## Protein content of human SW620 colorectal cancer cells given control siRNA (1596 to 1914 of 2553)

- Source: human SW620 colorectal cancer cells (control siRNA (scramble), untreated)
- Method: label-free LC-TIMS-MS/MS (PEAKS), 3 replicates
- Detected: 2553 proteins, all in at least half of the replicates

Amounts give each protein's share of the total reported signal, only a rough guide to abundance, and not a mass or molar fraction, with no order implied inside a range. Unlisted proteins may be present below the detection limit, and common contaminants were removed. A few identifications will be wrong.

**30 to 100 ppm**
AAAS; ABHD14B; ABRACL; ACACA; ACOT1; ACOX1; AHCYL1; AIMP1; AIP; AK3; AKR1B1; ANAPC7; ANXA7; AP1B1; AP2M1; APOBEC3C; APOO; ARHGAP1; ARMC1; ARPC1A; ATP6V1C1; BAIAP2; BROX.
C12orf57; C8orf82; CASP2; CBX5; CCDC12; CCDC47; CCDC86; CCZ1B; CENPF; CISD1; CLIC4; CMAS; COTL1; CRABP2; CSTF2; CTBP1; CTNNA2; CTPS2; DARS2; DDX42; DDX51; DHFR; DHX8.
DNAJB12; DNAJC11; DNPH1; DNTTIP2; DOHH; DSG2; DYNC1I2; EIF2B4; ELOVL5; EMC1; ENDOG; EPB41; ERLIN2; ESYT2; EXOSC10; EXOSC8; FADD; FIP1L1; FLOT2; GALNT7; GNAI1; GNAS; GNPNAT1.
GTF3C5; HEXB; HMGN5; HSPA4L; HTATIP2; INTS14; KIF21A; LCK; LIG1; LIMA1; LRWD1; MAPK1; MAVS; MBD3; MME; MOB4; MRPL38; MRPL49; MRPS18A; MRPS35; MYDGF; MZT2A; NDRG3.
NDUFV2; NPC2; NSUN5; NTPCR; NUP37; NXN; OGFOD1; OGFR; OSBPL3; OSTF1; OXA1L; PC; PCID2; PCK2; PCNP; PFDN2; PGM1; PLPBP; POFUT1; POLA2; POLD1; PPAT; PPIH.
PPIL4; PPP1R8; PRIM2; PRPF38A; PRPF4; PRPSAP2; PRRC1; PSIP1; PSPH; PUS1; RANBP3; RAP1B; RBM22; RBM47; RBM7; RCL1; RCN2; RFC2; RO60; ROCK2; RPAP3; RPIA; RPRD2.
RRM2; RRP8; SARS2; SCCPDH; SDCBP; SEC63; SELENOI; SERPINB6; SHPK; SMAP; SMARCAD1; SMARCD1; SQSTM1; SRI; STIM1; STT3B; SYK; TAF10; TCERG1; TFB1M; TFCP2; THEM6; TIMM23.
TIMM8B; TK1; TM9SF2; TMEM165; TMT1B; TP53BP1; TPM3; TRIP13; TRIR; TRNT1; TUBB6; UBXN4; UFC1; UFL1; UROD; USO1; USP10; UTP6; VAMP3; WDR5; WFS1; XPNPEP1; YLPM1.
ZC3H14; ZNF207; ZNF326.

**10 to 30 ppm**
ABHD11; ACOT9; AKAP1; AKAP8; ARPC5L; ATP13A1; ATP6V1H; AURKB; BPNT1; BRAT1; BYSL; CALD1; CBL; CDH1; CDKN2AIP; CLPTM1; COA6; COMTD1; CTSA; CTSZ; CYFIP1.
DBT; DCPS; DDX19B; DDX54; DHX29; DNAJC2; DPEP1; EIF1AX; EIF2B1; ELOB; EMC2; EPHA2; EPS8L3; ERLIN1; EXOSC9; FAHD1; FAR1; FLAD1; GEMIN5; HIBCH; HIP1.
HNRNPLL; IGF2BP3; ILK; IMP3; INTS3; IST1; IVD; KIF2C; KRR1; LEMD3; LSM1; MAPK14; MAT2B; ME2; METAP1; MINPP1; MNAT1; MOCS2; MPHOSPH10; MPHOSPH8; MRE11.
MRPL17; MRPS24; MRPS31; MTOR; NACA4P; NDUFA12; NDUFA2; NDUFA6; NDUFAB1; NDUFB6; NFU1; NFXL1; NOC3L; NOP16; NOP9; NPLOC4; NUCB2; NUP107; NUP160; OXR1; P3H1.
PALD1; PATL1; POLR1B; POLR2H; POLR2I; PPP2R5C; PPP4R2; PRKAA1; PRKACA; PRKRA; PRMT3; PRPSAP1; PTMS; QSOX2; RAB3GAP2; RAB5A; RAB5B; RBBP5; RBM15; RDH11; RIC8A.
RIDA; SBNO1; SCAF11; SCRN1; SDF2L1; SEC16A; SEL1L; SLC16A1; SLC25A1; SLC44A1; SNX1; STAT3; SUPT6H; TM9SF4; TMED9; TOMM6; TPM2; TPX2; TWF1; UBA3; UBE2G2.
UBR5; UCHL3; WTAP; YY1; ZC3H4; ZNF638.